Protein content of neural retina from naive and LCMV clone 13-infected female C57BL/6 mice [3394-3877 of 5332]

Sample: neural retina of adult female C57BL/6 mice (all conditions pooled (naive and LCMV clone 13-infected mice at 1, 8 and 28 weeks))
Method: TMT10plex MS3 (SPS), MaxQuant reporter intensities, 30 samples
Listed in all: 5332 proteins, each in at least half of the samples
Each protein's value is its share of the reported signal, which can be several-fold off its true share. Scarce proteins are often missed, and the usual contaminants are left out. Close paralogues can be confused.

3394. Chp1 [P61022] | 12 ppm
3395. Dync2i2 [Q5U4F6] | 12 ppm
3396. Gpatch11 [Q3UFS4] | 12 ppm
3397. Crbn [Q8C7D2] | 12 ppm
3398. Ppp2r5b [Q6PD28] | 12 ppm
3399. Mff [Q6PCP5] | 12 ppm
3400. Eif2b4 [Q61749] | 12 ppm
3401. Kmt5c [Q6Q783] | 12 ppm
3402. Srgap2 [Q91Z67] | 12 ppm
3403. Bpnt2 [Q80V26] | 12 ppm
3404. Bcat2 [O35855] | 12 ppm
3405. Nit1 [Q8VDK1] | 12 ppm
3406. Vma22 [Q8VE99] | 12 ppm
3407. Poc5 [Q9DBS8] | 12 ppm
3408. Ppip5k1 [A2ARP1] | 12 ppm
3409. Anapc1 [P53995] | 12 ppm
3410. Specc1 [Q5SXY1] | 12 ppm
3411. Mob2 [Q8VI63] | 12 ppm
3412. Snx9 [Q91VH2] | 12 ppm
3413. Apoa4 [P06728] | 12 ppm
3414. Plekha6 [Q7TQG1] | 12 ppm
3415. Chmp2b [Q8BJF9] | 12 ppm
3416. Kctd16 [Q5DTY9] | 12 ppm
3417. Usp12 [Q9D9M2] | 12 ppm
3418. Camk4 [P08414] | 12 ppm
3419. Slc44a1 [Q6X893] | 12 ppm
3420. Grm7 [Q68ED2] | 12 ppm
3421. Chd7 [A2AJK6] | 12 ppm
3422. Ifit1 [Q64282] | 12 ppm
3423. Fkbp15 [Q6P9Q6] | 12 ppm
3424. Timm17b [Q9Z0V7] | 12 ppm
3425. Men1 [O88559] | 12 ppm
3426. Ube2e1 [P52482] | 12 ppm
3427. Zmym4 [A2A791] | 12 ppm
3428. Tmod3 [Q9JHJ0] | 12 ppm
3429. Fxyd6 [Q9D164] | 12 ppm
3430. Rpe [Q8VEE0] | 12 ppm
3431. Aspscr1 [Q8VBT9] | 12 ppm
3432. Sco1 [Q5SUC9] | 12 ppm
3433. Thoc3 [Q8VE80] | 12 ppm
3434. Plcd1 [Q8R3B1] | 12 ppm
3435. Xpot [Q9CRT8] | 12 ppm
3436. Pcbd1 [P61458] | 12 ppm
3437. Atpaf2 [Q91YY4] | 12 ppm
3438. Gstt2 [Q61133] | 11 ppm
3439. Gipc1 [Q9Z0G0] | 11 ppm
3440. Cyp2d11 [P24457] | 11 ppm
3441. Iglon5 [Q8HW98] | 11 ppm
3442. Uba5 [Q8VE47] | 11 ppm
3443. Vps33b [P59016] | 11 ppm
3444. Pld3 [O35405] | 11 ppm
3445. Znf385b [Q8BXJ8] | 11 ppm
3446. Plpp2 [Q9DAX2] | 11 ppm
3447. Tusc2 [Q9WVF8] | 11 ppm
3448. Fbxl20 [Q9CZV8] | 11 ppm
3449. Nfix [P70257] | 11 ppm
3450. Tma16 [Q9CR02] | 11 ppm
3451. Higd1a [Q9JLR9] | 11 ppm
3452. Mrpl37 [Q921S7] | 11 ppm
3453. Abcf3 [Q8K268] | 11 ppm
3454. Znf24 [Q91VN1] | 11 ppm
3455. Lrrc4b [P0C192] | 11 ppm
3456. Mtmr7 [Q9Z2C9] | 11 ppm
3457. Lancl1 [O89112] | 11 ppm
3458. Cnnm4 [Q69ZF7] | 11 ppm
3459. Atg2b [Q80XK6] | 11 ppm
3460. Tbp/Tbpl2 [P29037] | 11 ppm
3461. Q8VE95 (UPF0598 protein C8orf82 homolog) | 11 ppm
3462. Vti1b [O88384] | 11 ppm
3463. Magi1 [Q6RHR9] | 11 ppm
3464. Pde4d [Q01063] | 11 ppm
3465. Dpy19l1 [A6X919] | 11 ppm
3466. Get4 [Q9D1H7] | 11 ppm
3467. Xpc [P51612] | 11 ppm
3468. Epn2 [Q8CHU3] | 11 ppm
3469. Acsl4 [Q9QUJ7] | 11 ppm
3470. Maneal [Q6P1J0] | 11 ppm
3471. Cacnb2 [Q8CC27] | 11 ppm
3472. Cdk9 [Q99J95] | 11 ppm
3473. Ralgapa1 [Q6GYP7] | 11 ppm
3474. Dpp8 [Q80YA7] | 11 ppm
3475. Gne [Q91WG8] | 11 ppm
3476. Bola3 [Q8CEI1] | 11 ppm
3477. Yju2 [Q9D6J3] | 11 ppm
3478. Cdk19 [Q8BWD8] | 11 ppm
3479. Plekha2 [Q9ERS5] | 11 ppm
3480. Extl2 [Q9ES89] | 11 ppm
3481. Oxnad1 [Q8VE38] | 11 ppm
3482. Ppm1f [Q8CGA0] | 11 ppm
3483. Capg [P24452] | 11 ppm
3484. Virma [A2AIV2] | 11 ppm
3485. Zbtb8os [Q505B7] | 11 ppm
3486. Wdr89 [Q9D0R9] | 11 ppm
3487. Ipo4 [Q8VI75] | 11 ppm
3488. Opa3 [Q505D7] | 11 ppm
3489. Mcat [Q8R3F5] | 11 ppm
3490. Fbxo7 [Q3U7U3] | 11 ppm
3491. Rmdn1 [Q9DCV4] | 11 ppm
3492. Shisal2b [Q9D1Y9] | 11 ppm
3493. Retreg2 [Q6NS82] | 11 ppm
3494. Chlsn [Q9CXL3] | 11 ppm
3495. Papola [Q61183] | 11 ppm
3496. Vps13a [Q5H8C4] | 11 ppm
3497. Slc25a33 [Q3TZX3] | 11 ppm
3498. Sec14l1 [A8Y5H7] | 11 ppm
3499. Mvk [Q9R008] | 11 ppm
3500. Psmg2 [Q9EST4] | 11 ppm
3501. Slc25a51 [Q5HZI9] | 11 ppm
3502. Irf2bp1 [Q8R3Y8] | 11 ppm
3503. Emc4 [Q9CZX9] | 11 ppm
3504. Atl2 [Q6PA06] | 11 ppm
3505. Gtf3c5 [Q8R2T8] | 11 ppm
3506. Rbfox2/Rbfox1 [Q8BP71] | 11 ppm
3507. Npc2 [Q9Z0J0] | 11 ppm
3508. Bcap29 [Q61334] | 11 ppm
3509. Dimt1 [Q9D0D4] | 11 ppm
3510. Parl [Q5XJY4] | 11 ppm
3511. Lamtor2 [Q9JHS3] | 11 ppm
3512. Otx2 [P80206] | 11 ppm
3513. Rab33b [O35963] | 11 ppm
3514. Tmem33 [Q9CR67] | 11 ppm
3515. Wdr33 [Q8K4P0] | 11 ppm
3516. Nt5c3b [Q3UFY7] | 11 ppm
3517. Lsm7 [Q9CQQ8] | 11 ppm
3518. Gabra2 [P26048] | 11 ppm
3519. Nrxn2 [E9Q7X7] | 11 ppm
3520. Mprip [P97434] | 11 ppm
3521. Ap3b1 [Q9Z1T1] | 11 ppm
3522. Elovl4 [Q9EQC4] | 11 ppm
3523. Vkorc1l1 [Q6TEK5] | 11 ppm
3524. Sars2 [Q9JJL8] | 11 ppm
3525. Oscp1 [Q8BHW2] | 11 ppm
3526. Uhrf2 [Q7TMI3] | 11 ppm
3527. Kcnj13 [P86046] | 11 ppm
3528. Alg13 [Q9D8C3] | 11 ppm
3529. Tyw5 [A2RSX7] | 11 ppm
3530. Tubgcp2 [Q921G8] | 11 ppm
3531. Iah1 [Q9DB29] | 11 ppm
3532. Grm6 [Q5NCH9] | 11 ppm
3533. Crygd [P04342] | 11 ppm
3534. Ccdc127 [Q3TC33] | 11 ppm
3535. Sbno1 [Q689Z5] | 11 ppm
3536. Mob1b/Mob1a [Q8BPB0] | 11 ppm
3537. Hscb [Q8K3A0] | 11 ppm
3538. Atp2a1 [Q8R429] | 10 ppm
3539. Lama1 [P19137] | 10 ppm
3540. Stx4 [P70452] | 10 ppm
3541. Pdlim3 [O70209] | 10 ppm
3542. Abhd11 [Q8K4F5] | 10 ppm
3543. Stx8 [O88983] | 10 ppm
3544. Zwint [Q9CQU5] | 10 ppm
3545. Nt5c2 [Q3V1L4] | 10 ppm
3546. Capn1 [O35350] | 10 ppm
3547. Prpsap1 [Q9D0M1] | 10 ppm
3548. Stard7 [Q8R1R3] | 10 ppm
3549. Ddx3y [Q62095] | 10 ppm
3550. Myo1c [Q9WTI7] | 10 ppm
3551. Vps39 [Q8R5L3] | 10 ppm
3552. Rfx1 [P48377] | 10 ppm
3553. Cmbl [Q8R1G2] | 10 ppm
3554. Pik3r1 [P26450] | 10 ppm
3555. Farp2 [Q91VS8] | 10 ppm
3556. Epdr1 [Q99M71] | 10 ppm
3557. Scaf1 [Q5U4C3] | 10 ppm
3558. Q6PIU9 (Uncharacterized protein FLJ45252 homolog) | 10 ppm
3559. Tasor [Q69ZR9] | 10 ppm
3560. Fnta [Q61239] | 10 ppm
3561. Tgoln1/Tgoln2 [Q62313] | 10 ppm
3562. Aatk [Q80YE4] | 10 ppm
3563. Bdh2 [Q8JZV9] | 10 ppm
3564. Egfr [Q01279] | 10 ppm
3565. Tmem214 [Q8BM55] | 10 ppm
3566. Man2a2 [Q8BRK9] | 10 ppm
3567. Ptprf [A2A8L5] | 10 ppm
3568. Ric8b [Q80XE1] | 10 ppm
3569. Casp3 [P70677] | 10 ppm
3570. Mcfd2 [Q8K5B2] | 10 ppm
3571. Ankrd17 [Q99NH0] | 10 ppm
3572. Sqstm1 [Q64337] | 10 ppm
3573. Ado [Q6PDY2] | 10 ppm
3574. Limch1 [Q3UH68] | 10 ppm
3575. Sbspon [Q3UPR9] | 10 ppm
3576. Coq6 [Q8R1S0] | 10 ppm
3577. Eed [Q921E6] | 10 ppm
3578. Usf2 [Q64705] | 10 ppm
3579. Snap23 [O09044] | 10 ppm
3580. Npepl1 [Q6NSR8] | 10 ppm
3581. Psd [Q5DTT2] | 10 ppm
3582. Inpp4a [Q9EPW0] | 10 ppm
3583. Rai1 [Q61818] | 10 ppm
3584. Ctsc [P97821] | 10 ppm
3585. Ryr2 [E9Q401] | 10 ppm
3586. Trappc10 [Q3TLI0] | 10 ppm
3587. Snta1 [Q61234] | 10 ppm
3588. Adgrb3 [Q80ZF8] | 10 ppm
3589. Snrnp27 [Q8K194] | 10 ppm
3590. Wasf1 [Q8R5H6] | 10 ppm
3591. Chm [Q9QXG2] | 10 ppm
3592. Lsm3 [P62311] | 9.9 ppm
3593. Magi2 [Q9WVQ1] | 9.9 ppm
3594. Arhgap24 [Q8C4V1] | 9.9 ppm
3595. Arid2 [E9Q7E2] | 9.9 ppm
3596. Nphp4 [P59240] | 9.9 ppm
3597. Mrps11 [Q9DCA2] | 9.9 ppm
3598. Tmlhe [Q91ZE0] | 9.9 ppm
3599. Taf9/Taf9b [Q8VI33] | 9.9 ppm
3600. Stambp [Q9CQ26] | 9.9 ppm
3601. Setd3 [Q91WC0] | 9.8 ppm
3602. Stx6 [Q9JKK1] | 9.8 ppm
3603. Chchd4 [Q8VEA4] | 9.8 ppm
3604. Nagk [Q9QZ08] | 9.8 ppm
3605. Ctc1 [Q5SUQ9] | 9.8 ppm
3606. Tspan7 [Q62283] | 9.8 ppm
3607. Stac2 [Q8R1B0] | 9.8 ppm
3608. Arhgef2 [Q60875] | 9.8 ppm
3609. Rrp1 [P56183] | 9.8 ppm
3610. Pcm1 [Q9R0L6] | 9.8 ppm
3611. Steep1 [Q8VDP2] | 9.8 ppm
3612. Eml5 [Q8BQM8] | 9.8 ppm
3613. Tacc2 [Q9JJG0] | 9.7 ppm
3614. Tmem165 [P52875] | 9.7 ppm
3615. Pdcd5 [P56812] | 9.7 ppm
3616. Sun2 [Q8BJS4] | 9.7 ppm
3617. Glb1l2 [Q3UPY5] | 9.7 ppm
3618. Pawr [Q925B0] | 9.6 ppm
3619. Babam1 [Q3UI43] | 9.6 ppm
3620. Lemd2 [Q6DVA0] | 9.6 ppm
3621. Synj2bp [Q9D6K5] | 9.6 ppm
3622. Cpsf4 [Q8BQZ5] | 9.6 ppm
3623. Pin4 [Q9CWW6] | 9.6 ppm
3624. Git1 [Q68FF6] | 9.6 ppm
3625. Fundc1 [Q9DB70] | 9.6 ppm
3626. Btbd8 [D3YUB6] | 9.6 ppm
3627. Polr2h [Q923G2] | 9.6 ppm
3628. Fntb [Q8K2I1] | 9.6 ppm
3629. Cwf19l2 [Q8BG79] | 9.6 ppm
3630. Scpep1 [Q920A5] | 9.5 ppm
3631. Plekhd1 [B2RPU2] | 9.5 ppm
3632. Mcam [Q8R2Y2] | 9.5 ppm
3633. Gstk1 [Q9DCM2] | 9.5 ppm
3634. Cox15 [Q8BJ03] | 9.5 ppm
3635. LRWD1 [Q8BUI3] | 9.5 ppm
3636. Niban1 [Q3UW53] | 9.5 ppm
3637. Isca1 [Q9D924] | 9.5 ppm
3638. Slc6a20a/Slc6a20b [Q8VDB9] | 9.5 ppm
3639. Zc3hc1 [Q80YV2] | 9.5 ppm
3640. Stx5 [Q8K1E0] | 9.5 ppm
3641. Supt4h1b/Supt4h1a [Q9Z199] | 9.5 ppm
3642. Rai14 [Q9EP71] | 9.5 ppm
3643. Tigar [Q8BZA9] | 9.5 ppm
3644. Alg11 [Q3TZM9] | 9.5 ppm
3645. Smpd4 [Q6ZPR5] | 9.4 ppm
3646. Ep400 [Q8CHI8] | 9.4 ppm
3647. Serpinc1 [P32261] | 9.4 ppm
3648. Kat7 [Q5SVQ0] | 9.4 ppm
3649. Stxbp2 [Q64324] | 9.4 ppm
3650. Vamp7 [P70280] | 9.4 ppm
3651. Nln [Q91YP2] | 9.4 ppm
3652. Twf2 [Q9Z0P5] | 9.4 ppm
3653. Osbpl9 [A2A8Z1] | 9.4 ppm
3654. Obp1b [A2AEP0] | 9.4 ppm
3655. Cog7 [Q3UM29] | 9.4 ppm
3656. Dus3l [Q91XI1] | 9.3 ppm
3657. Pi4k2a [Q2TBE6] | 9.3 ppm
3658. Tmem237 [Q3V0J1] | 9.3 ppm
3659. Ap3s1 [Q9DCR2] | 9.3 ppm
3660. Suds3 [Q8BR65] | 9.3 ppm
3661. Cep135 [Q6P5D4] | 9.3 ppm
3662. Dlgap1 [Q9D415] | 9.3 ppm
3663. Washc5 [Q8C2E7] | 9.3 ppm
3664. Sv2c [Q69ZS6] | 9.3 ppm
3665. Rap1gap2 [Q5SVL6] | 9.3 ppm
3666. Cpne1 [Q8C166] | 9.2 ppm
3667. Clcn3 [P51791] | 9.2 ppm
3668. Mvd [Q99JF5] | 9.2 ppm
3669. Mrps27 [Q8BK72] | 9.2 ppm
3670. Snx25 [Q3ZT31] | 9.2 ppm
3671. Brox [Q8K2Q7] | 9.2 ppm
3672. Spryd4 [Q91WK1] | 9.2 ppm
3673. Lnpep [Q8C129] | 9.2 ppm
3674. Pdk3 [Q922H2] | 9.2 ppm
3675. Synm [Q70IV5] | 9.2 ppm
3676. Bod1l [E9Q6J5] | 9.2 ppm
3677. Rps6ka4 [Q9Z2B9] | 9.2 ppm
3678. Rbm7 [Q9CQT2] | 9.2 ppm
3679. Ulk3 [Q3U3Q1] | 9.2 ppm
3680. Trnau1ap [Q80VC6] | 9.1 ppm
3681. Rnf220 [Q6PDX6] | 9.1 ppm
3682. Dguok [Q9QX60] | 9.1 ppm
3683. Ndufb6 [Q3UIU2] | 9.1 ppm
3684. Plxna2 [P70207] | 9.1 ppm
3685. Hspa13 [Q8BM72] | 9.1 ppm
3686. Ccdc136 [Q3TVA9] | 9.1 ppm
3687. Ints8 [Q80V86] | 9.1 ppm
3688. Efl1 [Q8C0D5] | 9.1 ppm
3689. Lum [P51885] | 9.1 ppm
3690. Mapk14 [P47811] | 9.1 ppm
3691. Clcn6 [O35454] | 9.1 ppm
3692. Gabpb1/Gabpb2 [Q00420] | 9.1 ppm
3693. Tars2 [Q3UQ84] | 9.1 ppm
3694. Scyl1 [Q9EQC5] | 9.1 ppm
3695. Ca5b [Q9QZA0] | 9 ppm
3696. Selenoo [Q9DBC0] | 9 ppm
3697. Xrcc1 [Q60596] | 9 ppm
3698. Mblac2 [Q8BL86] | 9 ppm
3699. Emsy [Q8BMB0] | 9 ppm
3700. Chmp1a [Q921W0] | 9 ppm
3701. Afg1l [Q3V384] | 9 ppm
3702. Anpep [P97449] | 9 ppm
3703. Armc6 [Q8BNU0] | 9 ppm
3704. Sirt5 [Q8K2C6] | 8.9 ppm
3705. Trmt6 [Q8CE96] | 8.9 ppm
3706. Pofut1 [Q91ZW2] | 8.9 ppm
3707. Daam1 [Q8BPM0] | 8.9 ppm
3708. Rab13 [Q9DD03] | 8.9 ppm
3709. Dhfr [P00375] | 8.9 ppm
3710. Ctsf [Q9R013] | 8.9 ppm
3711. Gnai3 [Q9DC51] | 8.9 ppm
3712. Ccdc124 [Q9D8X2] | 8.8 ppm
3713. Ankle2 [Q6P1H6] | 8.8 ppm
3714. Zdhhc5 [Q8VDZ4] | 8.8 ppm
3715. Rfc3 [Q8R323] | 8.8 ppm
3716. Borcs5 [Q9D920] | 8.8 ppm
3717. Susd2 [Q9DBX3] | 8.8 ppm
3718. Ube2q1 [Q7TSS2] | 8.8 ppm
3719. Vldlr [P98156] | 8.8 ppm
3720. Gria4 [Q9Z2W8] | 8.8 ppm
3721. Ipo11 [Q8K2V6] | 8.7 ppm
3722. Diablo [Q9JIQ3] | 8.7 ppm
3723. Adi1 [Q99JT9] | 8.7 ppm
3724. Abcb6 [Q9DC29] | 8.7 ppm
3725. Cep170b [Q80U49] | 8.7 ppm
3726. Myt1 [Q8CFC2] | 8.7 ppm
3727. Golga3 [P55937] | 8.7 ppm
3728. Ankrd54 [Q91WK7] | 8.7 ppm
3729. Msh3 [P13705] | 8.7 ppm
3730. Pten [O08586] | 8.7 ppm
3731. Sos1 [Q62245] | 8.7 ppm
3732. Phf24 [Q80TL4] | 8.7 ppm
3733. Cd2ap [Q9JLQ0] | 8.7 ppm
3734. Ptk7 [Q8BKG3] | 8.7 ppm
3735. Csnk1g1 [Q8BTH8] | 8.7 ppm
3736. Znfx1 [Q8R151] | 8.7 ppm
3737. Itm2b [O89051] | 8.7 ppm
3738. Gpalpp1 [Q69ZC8] | 8.6 ppm
3739. Nek9 [Q8K1R7] | 8.6 ppm
3740. Faim2 [Q8K097] | 8.6 ppm
3741. Slco4a1 [Q8K078] | 8.6 ppm
3742. Mrpl11 [Q9CQF0] | 8.6 ppm
3743. Ddx47 [Q9CWX9] | 8.6 ppm
3744. Golga1 [Q9CW79] | 8.6 ppm
3745. Mphosph6 [Q9D1Q1] | 8.6 ppm
3746. Znf740 [Q6NZQ6] | 8.6 ppm
3747. Pofut2 [Q8VHI3] | 8.6 ppm
3748. Cyp20a1 [Q8BKE6] | 8.6 ppm
3749. Rnaseh2b [Q80ZV0] | 8.6 ppm
3750. Espn [Q9ET47] | 8.6 ppm
3751. Plekhf2 [Q91WB4] | 8.6 ppm
3752. Arb2a [Q3TNH5] | 8.5 ppm
3753. Dmxl1 [Q6PNC0] | 8.5 ppm
3754. Ampd3 [O08739] | 8.5 ppm
3755. Pef1 [Q8BFY6] | 8.5 ppm
3756. Adgrb1 [Q3UHD1] | 8.5 ppm
3757. Myo1d [Q5SYD0] | 8.5 ppm
3758. Skt [A2AQ25] | 8.5 ppm
3759. Ubl3 [Q9Z2M6] | 8.5 ppm
3760. Fmn2 [Q9JL04] | 8.5 ppm
3761. Exosc4 [Q921I9] | 8.5 ppm
3762. Ncor1 [Q60974] | 8.5 ppm
3763. Gnl3l [Q6PGG6] | 8.4 ppm
3764. Gosr1 [O88630] | 8.4 ppm
3765. Rufy1 [Q8BIJ7] | 8.4 ppm
3766. Taok1 [Q5F2E8] | 8.4 ppm
3767. Akt3 [Q9WUA6] | 8.4 ppm
3768. Commd3 [Q63829] | 8.4 ppm
3769. Zfand6 [Q9DCH6] | 8.4 ppm
3770. Exosc2 [Q8VBV3] | 8.4 ppm
3771. Gsta3 [P30115] | 8.4 ppm
3772. Ssu72 [Q9CY97] | 8.4 ppm
3773. F3 [P20352] | 8.4 ppm
3774. Cnpy4 [Q8BQ47] | 8.4 ppm
3775. Dmac2l [Q9CRA7] | 8.4 ppm
3776. Ppwd1 [Q8CEC6] | 8.4 ppm
3777. Smug1 [Q6P5C5] | 8.4 ppm
3778. Dnajc24 [Q91ZF0] | 8.4 ppm
3779. Letm1 [Q9Z2I0] | 8.3 ppm
3780. Tmem63b [Q3TWI9] | 8.3 ppm
3781. Washc4 [Q3UMB9] | 8.3 ppm
3782. Mtfr1l [Q9CWE0] | 8.3 ppm
3783. Ubxn4 [Q8VCH8] | 8.3 ppm
3784. Tgtp1/Tgtp2 [Q62293] | 8.3 ppm
3785. Eml4 [Q3UMY5] | 8.3 ppm
3786. Dhrs13 [Q5SS80] | 8.3 ppm
3787. Paqr4 [Q9JJE4] | 8.3 ppm
3788. Man1b1 [A2AJ15] | 8.3 ppm
3789. Lpcat2 [Q8BYI6] | 8.3 ppm
3790. Cog5 [Q8C0L8] | 8.3 ppm
3791. Tsr1 [Q5SWD9] | 8.3 ppm
3792. Mrgbp [Q9DAT2] | 8.3 ppm
3793. Rims1 [Q99NE5] | 8.3 ppm
3794. Ddx41 [Q91VN6] | 8.3 ppm
3795. Iigp1 [Q9QZ85] | 8.2 ppm
3796. Adam22 [Q9R1V6] | 8.2 ppm
3797. Gpaa1 [Q9WTK3] | 8.2 ppm
3798. Dynlt3 [P56387] | 8.2 ppm
3799. Tut1 [Q8R3F9] | 8.2 ppm
3800. Grn [P28798] | 8.2 ppm
3801. Dennd10 [Q9D8N2] | 8.2 ppm
3802. Vma12 [Q5SYH2] | 8.2 ppm
3803. Slc25a14 [Q9Z2B2] | 8.2 ppm
3804. Rab2b [P59279] | 8.2 ppm
3805. Rit2 [P70425] | 8.2 ppm
3806. Cth [Q8VCN5] | 8.2 ppm
3807. Dpp9 [Q8BVG4] | 8.2 ppm
3808. Stom [P54116] | 8.1 ppm
3809. Map7d2 [A2AG50] | 8.1 ppm
3810. Msmo1 [Q9CRA4] | 8.1 ppm
3811. Gatd1 [Q8BFQ8] | 8.1 ppm
3812. Fra10ac1 [Q8BP78] | 8.1 ppm
3813. Sema7a [Q9QUR8] | 8.1 ppm
3814. Sp2 [Q9D2H6] | 8.1 ppm
3815. Vps8 [Q0P5W1] | 8.1 ppm
3816. Pkn2 [Q8BWW9] | 8.1 ppm
3817. Tacc1 [Q6Y685] | 8.1 ppm
3818. Raver1 [Q9CW46] | 8.1 ppm
3819. Rictor [Q6QI06] | 8.1 ppm
3820. Amt [Q8CFA2] | 8.1 ppm
3821. Fnbp4 [Q6ZQ03] | 8.1 ppm
3822. Ncoa2 [Q61026] | 8.1 ppm
3823. Naa35 [Q6PHQ8] | 8.1 ppm
3824. Dpf2 [Q61103] | 8.1 ppm
3825. Il33 [Q8BVZ5] | 8 ppm
3826. Fam120b [Q6RI63] | 8 ppm
3827. Ubr2 [Q6WKZ8] | 8 ppm
3828. Dis3l2 [Q8CI75] | 8 ppm
3829. Mthfs [Q9D110] | 8 ppm
3830. Slc25a13 [Q9QXX4] | 8 ppm
3831. Nudcd2 [Q9CQ48] | 8 ppm
3832. Cttnbp2 [B9EJA2] | 8 ppm
3833. Cwc22 [Q8C5N3] | 8 ppm
3834. Bola1 [Q9D8S9] | 8 ppm
3835. Paxbp1 [P58501] | 8 ppm
3836. Kcnj14 [Q8JZN3] | 7.9 ppm
3837. Setd2 [E9Q5F9] | 7.9 ppm
3838. Mvb12a [Q78HU3] | 7.9 ppm
3839. Rab30 [Q923S9] | 7.9 ppm
3840. Pxk [Q8BX57] | 7.9 ppm
3841. Znf148 [Q61624] | 7.9 ppm
3842. Gm2a [Q60648] | 7.9 ppm
3843. Esyt2 [Q3TZZ7] | 7.9 ppm
3844. Pon3 [Q62087] | 7.9 ppm
3845. Cog6 [Q8R3I3] | 7.9 ppm
3846. L3hypdh [Q9CXA2] | 7.9 ppm
3847. Tbl1xr1 [Q8BHJ5] | 7.9 ppm
3848. Gstm2 [P15626] | 7.9 ppm
3849. Mrps30 [Q9D0G0] | 7.9 ppm
3850. Rrm1 [P07742] | 7.9 ppm
3851. Hbs1l [Q69ZS7] | 7.9 ppm
3852. Lrrfip2 [Q91WK0] | 7.9 ppm
3853. Trim9 [Q8C7M3] | 7.9 ppm
3854. Mrps35 [Q8BJZ4] | 7.9 ppm
3855. Map4k3 [Q99JP0] | 7.9 ppm
3856. Zpr1 [Q62384] | 7.9 ppm
3857. Pxn [Q8VI36] | 7.9 ppm
3858. Ndufaf1 [Q9CWX2] | 7.9 ppm
3859. Commd6 [Q3V4B5] | 7.9 ppm
3860. Shoc2 [O88520] | 7.9 ppm
3861. Reep2 [Q8VCD6] | 7.8 ppm
3862. Nol7 [Q9D7Z3] | 7.8 ppm
3863. Wwc2 [Q6NXJ0] | 7.8 ppm
3864. Rpa3 [Q9CQ71] | 7.8 ppm
3865. Pars2 [Q8CFI5] | 7.8 ppm
3866. Mtmr1 [Q9Z2C4] | 7.8 ppm
3867. Ppp1r37 [Q8BKR5] | 7.8 ppm
3868. Eif4e2 [Q8BMB3] | 7.8 ppm
3869. Aass [Q99K67] | 7.8 ppm
3870. Cartpt [P56388] | 7.8 ppm
3871. Nup50 [Q9JIH2] | 7.8 ppm
3872. Epha4 [Q03137] | 7.7 ppm
3873. Afg3l1 [Q920A7] | 7.7 ppm
3874. Meaf6 [Q2VPQ9] | 7.7 ppm
3875. Cadm4 [Q8R464] | 7.7 ppm
3876. Rftn2 [Q8CHX7] | 7.7 ppm
3877. Adarb1 [Q91ZS8] | 7.7 ppm